Drosophila melanogaster CG15654 (Uncharacterized protein, isoform D)

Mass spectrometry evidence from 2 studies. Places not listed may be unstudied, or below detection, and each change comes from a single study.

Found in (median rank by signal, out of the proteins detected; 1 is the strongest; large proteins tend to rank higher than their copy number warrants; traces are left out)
* prepupa  no. 950 of 6900 (1 study)
* larva  no. 1100 of 5000 (1 study)

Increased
* salm knockdown vs wild type, in indirect flight muscles of adult Drosophila melanogaster: 2.3× (n=2)